== anxa11a Annexin in Danio rerio ==

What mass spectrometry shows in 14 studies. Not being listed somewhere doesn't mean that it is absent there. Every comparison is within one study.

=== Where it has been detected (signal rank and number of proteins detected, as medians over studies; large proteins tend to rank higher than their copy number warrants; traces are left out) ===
gastrointestinal tract; rank 170 of 1700 (1 study)
atrium; rank 350 of 5300 (1 study)
ventricle; rank 390 of 5000 (1 study)
sperm; rank 600 of 4700 (1 study)
larva; rank 340 of 1300 (1 study)
PAC2 cells; rank 770 of 6400 (1 study)
larval trunk; rank 740 of 5700 (1 study)
endothelial cells; rank 500 of 2000 (1 study)
liver; rank 880 of 5200 (1 study)
eye; rank 740 of 2700 (1 study)
embryo; rank 800 of 2700 (2 studies, 720 to 880)
heart atrium; rank 480 of 830 (1 study)
heart; rank 790 of 1200 (1 study)

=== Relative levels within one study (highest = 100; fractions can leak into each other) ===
fractions of heart ventricle: half-decellularized extracellular matrix 100, decellularized extracellular matrix 66, whole 29

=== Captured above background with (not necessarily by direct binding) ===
fully decellularized vs native whole ventricles [ventricles of adult zebrafish hearts]: 2.1× (n=3)
half-decellularized vs native whole ventricles [ventricles of adult zebrafish hearts]: 3.6× (n=3)